# ISCA Iron-sulfur assembly protein IscA, chloroplastic, Arabidopsis thaliana

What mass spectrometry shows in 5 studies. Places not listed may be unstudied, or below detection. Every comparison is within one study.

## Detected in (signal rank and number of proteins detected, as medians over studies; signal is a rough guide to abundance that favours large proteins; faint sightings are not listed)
• whole plant; rank 3300 of 10000 (1 study)
• seedling; rank 3300 of 6300 (3 studies, 2800 to 4600)

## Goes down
• leaves of 28-day-old Arabidopsis thaliana plants | pNHP1 line vs wild type | 1.5x (n=3)
• leaves of 28-day-old Arabidopsis thaliana plants | pNHP2 line vs wild type | 1.5x (n=3)